# hisG (ATP phosphoribosyltransferase) in Haloferax volcanii [HVO_0161]

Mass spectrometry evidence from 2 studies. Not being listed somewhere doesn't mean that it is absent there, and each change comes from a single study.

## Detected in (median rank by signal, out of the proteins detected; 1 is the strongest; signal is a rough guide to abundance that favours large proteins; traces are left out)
- cultured cells | no. 210 of 2200 (1 study)

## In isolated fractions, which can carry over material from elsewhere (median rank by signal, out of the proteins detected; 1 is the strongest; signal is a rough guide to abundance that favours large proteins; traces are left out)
- cultured cells, soluble fraction | no. 250 of 2200 (1 study)
- cultured cells, membranes | no. 500 of 2200 (1 study)